Title: LOC106565361, phosphopyruvate hydratase in Salmo salar [A0A1S3LBJ0]

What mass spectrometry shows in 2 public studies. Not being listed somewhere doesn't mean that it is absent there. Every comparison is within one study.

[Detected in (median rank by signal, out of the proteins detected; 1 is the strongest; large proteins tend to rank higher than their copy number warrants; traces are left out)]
pituitary gland	#250 of 9400 (1 study)
telencephalon	#340 of 9700 (1 study)
medulla oblongata	#410 of 9100 (1 study)
optic tectum	#670 of 9400 (1 study)
cerebellum	#710 of 9300 (1 study)
foodcrust	#120 of 190 (1 study)